## Rattus norvegicus L2hgdh L-2-hydroxyglutarate dehydrogenase, mitochondrial

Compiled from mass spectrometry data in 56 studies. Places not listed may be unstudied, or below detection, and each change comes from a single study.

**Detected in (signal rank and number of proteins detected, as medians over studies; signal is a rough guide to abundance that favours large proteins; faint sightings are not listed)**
- left ventricle [no. 570 of 5400 (1 study)]
- right ventricle [no. 610 of 5300 (1 study)]
- kidney tubules [no. 710 of 5900 (1 study)]
- left atrium [no. 710 of 5600 (1 study)]
- right atrium [no. 730 of 5700 (1 study)]
- heart left ventricle [no. 620 of 3300 (4 studies, 360 to 910)]
- heart [no. 840 of 4300 (8 studies, middle half 530 to 980)]
- glomerulus [no. 1200 of 6200 (1 study)]
- kidney [no. 1400 of 7300 (3 studies, 1000 to 1400)]
- cerebellar white matter [no. 1300 of 4900 (1 study)]
- cerebellum molecular layer [no. 1400 of 5100 (1 study)]
- cardiomyocytes [no. 1500 of 5500 (1 study)]
- spermatocytes [no. 1400 of 4300 (1 study)]
- liver [no. 1300 of 3700 (7 studies, 680 to 1600)]
- atrial cardiomyocytes [no. 1500 of 4400 (1 study)]
- spermatids [no. 1700 of 4200 (1 study)]
- testis [no. 2000 of 5600 (1 study)]
- NR8383 cells [no. 2100 of 6000 (1 study)]
- Sertoli cells [no. 1800 of 4400 (1 study)]
- R28 cells [no. 1900 of 4200 (1 study)]
- medial prefrontal cortex [no. 2100 of 4500 (1 study)]
- submandibular gland [no. 2200 of 4700 (1 study)]
- RCS cells [no. 1900 of 3400 (1 study)]
- neurointermediate lobe of pituitary [no. 2800 of 7400 (2 studies, 2200 to 3300)]
- nucleus accumbens [no. 2700 of 5900 (2 studies, 2400 to 3000)]
- frontal cortex [no. 2700 of 5800 (2 studies, 2200 to 3100)]
- skeletal muscle [no. 2100 of 3400 (1 study)]
- cultured neuronal cells [no. 2800 of 6300 (1 study)]
- medial amygdala [no. 2400 of 4500 (1 study)]
- primitive heart tube [no. 3000 of 7100 (1 study)]
- INS-1 cells [no. 2600 of 5000 (1 study)]
- prostate [no. 2400 of 3900 (1 study)]
- hippocampus [no. 2800 of 5200 (6 studies, 2000 to 3500)]
- trigeminal ganglion [no. 2700 of 4800 (1 study)]
- brain [no. 3100 of 6100 (2 studies, 2500 to 3700)]
- spinal cord [no. 3500 of 6700 (2 studies, 2900 to 4200)]
- cortical neurons [no. 3000 of 4700 (1 study)]
- INS-1E cells [no. 4700 of 10000 (1 study)]
- heart primordium [no. 4000 of 7200 (1 study)]

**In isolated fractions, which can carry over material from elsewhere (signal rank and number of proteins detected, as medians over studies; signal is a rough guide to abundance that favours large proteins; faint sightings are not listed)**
- right ventricle, mitochondria [no. 330 of 2500 (1 study)]
- liver, microsomes [no. 1200 of 5400 (1 study)]
- INS-1E cells, membranes [no. 2600 of 9300 (1 study)]

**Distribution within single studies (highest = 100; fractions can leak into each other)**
- kidney 100, testis 53, skeletal muscle 42, lung 10
- fractions of INS-1E cells: membranes 100, whole 43, nucleus 14

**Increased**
- angiotumoroid (tumor cells plus microvascular fragments) vs microvascular fragment spheroid, in angiotumoroids of primary rat breast tumor cells co-cultured with adipose-derived microvascular fragments in low-attachment culture vs spheroids of rat adipose-derived microvascular fragments grown in low-attachment culture: 1.7× (n=4)

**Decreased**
- myocardial infarction vs sham operation, 15 days after operation, in heart tissue of rats: 2.1× (n=3)

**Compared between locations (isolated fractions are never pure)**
- membrane fraction vs total lysate, in Rattus norvegicus INS-1E cells: 1.9× higher (n=3)
- nucleus vs total lysate, in Rattus norvegicus INS-1E cells: 3.2× lower (n=3)
- tubules vs glomeruli, after ex vivo perifusion, in Rattus norvegicus: 2.8× higher (n=3)
- lung vs kidney, in Rattus norvegicus: 11× lower (n=4)
- leg muscle vs kidney, in Rattus norvegicus: 2.2× lower (n=4)
- testis vs kidney, in Rattus norvegicus: 1.8× lower (n=4)